**selB – Selenocysteine-specific elongation factor, Escherichia coli [P14081]**

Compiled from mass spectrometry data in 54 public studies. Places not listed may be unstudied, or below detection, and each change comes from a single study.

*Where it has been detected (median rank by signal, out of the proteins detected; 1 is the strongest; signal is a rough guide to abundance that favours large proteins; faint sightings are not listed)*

  cultured cells (Escherichia coli with Escherichia virus T7) [no. 740 of 2700 (1 study)]
  cultured cells [no. 890 of 1900 (47 studies, middle half 740 to 1100)]
  biofilm [no. 1100 of 2100 (2 studies, 870 to 1400)]
  cultured cells (Escherichia coli with Escherichia phage hildybeyeler) [no. 1300 of 2400 (1 study)]

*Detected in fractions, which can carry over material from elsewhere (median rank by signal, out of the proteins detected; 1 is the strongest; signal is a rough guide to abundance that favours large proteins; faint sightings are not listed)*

  cultured cells, 50S ribosomal subunits [no. 51 of 560 (1 study)]
  cultured cells, insoluble fraction [no. 100 of 1100 (1 study)]
  cultured cells, OOPS interphase [no. 240 of 1100 (1 study)]
  cultured cells, protein aggregates [no. 460 of 2400 (1 study)]

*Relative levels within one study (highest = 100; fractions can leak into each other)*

  fractions of cultured cells: membrane vesicles, gradient fraction 2 100, membrane vesicles 55, membrane vesicles, gradient fraction 11 54, membrane vesicles, gradient fraction 8 51, down to membrane vesicles, gradient fraction 5 28

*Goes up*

  Escherichia coli K-12 DH5α cells grown in M9LB medium | exponential phase vs lag phase | 1.4× (n=3)
  Escherichia coli K-12 MG1655 cultures | 5x rnpA49 amplification vs rnpA49 parent, both at 40 C | 1.5× (n=2)

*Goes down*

  extraintestinal pathogenic Escherichia coli strain UTI89 grown in LB to mid-log phase | miaA deletion vs wild type | 1.6× (n=3)
  engineered formatotrophic Escherichia coli K4 strains carrying the mevalonate pathway plasmid | K4M* strain vs K4e parental strain, during mevalonate production | 1.8× (n=4)
  engineered formatotrophic Escherichia coli K4 strains | K4M* strain vs K4e parental strain | 1.8× (n=3)
  engineered formatotrophic Escherichia coli K4 strains | evolved K4Me2 vs K4e parental strain | 2.7× (n=3)